**Rattus norvegicus Protein phosphatase 1 regulatory subunit (Ppp1r12c)**

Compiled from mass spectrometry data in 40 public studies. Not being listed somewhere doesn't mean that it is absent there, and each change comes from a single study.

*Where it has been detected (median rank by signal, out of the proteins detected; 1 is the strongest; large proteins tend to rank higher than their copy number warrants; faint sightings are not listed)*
cultured neuronal cells — no. 770 of 6300 (1 study)
heart — no. 1100 of 4400 (6 studies, 800 to 2800)
left atrium — no. 1400 of 5600 (1 study)
right atrium — no. 1500 of 5700 (1 study)
Sertoli cells — no. 1500 of 4400 (1 study)
cardiomyocytes — no. 1500 of 4700 (2 studies, 1200 to 1900)
colon — no. 1000 of 1800 (1 study)
spinal cord — no. 2100 of 6700 (2 studies, 95 to 4100)
heart left ventricle — no. 1600 of 3400 (3 studies, 1600 to 2000)
lung — no. 2400 of 7600 (2 studies, 2200 to 2500)
cerebellum molecular layer — no. 2000 of 5100 (1 study)
left ventricle — no. 2000 of 5400 (1 study)
cerebellar white matter — no. 1900 of 4900 (1 study)
bone marrow mesenchymal stromal cells — no. 2500 of 7300 (1 study)
right ventricle — no. 2100 of 5300 (1 study)
nucleus accumbens — no. 2300 of 5900 (2 studies, 2000 to 2600)
neurointermediate lobe of pituitary — no. 2700 of 7400 (2 studies, 2200 to 3200)
hippocampus — no. 2400 of 5200 (6 studies, 2100 to 4100)
liver — no. 2200 of 3900 (2 studies, 1200 to 3200)
spermatocytes — no. 2300 of 4300 (1 study)
glomerulus — no. 2800 of 6200 (1 study)
PC12 cells — no. 2300 of 3900 (1 study)
spermatids — no. 2400 of 4200 (1 study)
primitive heart tube — no. 3200 of 7100 (1 study)
heart primordium — no. 3400 of 7200 (1 study)
testis — no. 3000 of 5600 (1 study)
frontal cortex — no. 3400 of 6700 (1 study)
kidney — no. 3800 of 7600 (2 studies, 3100 to 4400)
trigeminal ganglion — no. 3200 of 4800 (1 study)
medial amygdala — no. 3100 of 4500 (1 study)
INS-1E cells — no. 5600 of 10000 (1 study)

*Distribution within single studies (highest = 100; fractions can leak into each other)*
fractions of INS-1E cells: cytoplasm 100, whole 33, nucleus 25, membranes 17

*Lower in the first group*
TNBS-induced ulcerative colitis vs untreated control [colon tissue of rats]: 1.6-fold (n=3)

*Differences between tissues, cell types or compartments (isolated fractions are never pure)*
cytoplasm vs total lysate [Rattus norvegicus INS-1E cells]: 2.3-fold higher (n=3)
membrane fraction vs total lysate [Rattus norvegicus INS-1E cells]: 2.3-fold lower (n=3)
tubules vs glomeruli, after ex vivo perifusion [Rattus norvegicus]: 4.3-fold lower (n=3)
left atrium vs left ventricle [heart tissue of rats]: 1.7-fold higher (n=3)
lung vs kidney [Rattus norvegicus]: 1.9-fold higher (n=4)
right atrium vs right ventricle [heart tissue of rats]: 1.9-fold higher (n=3)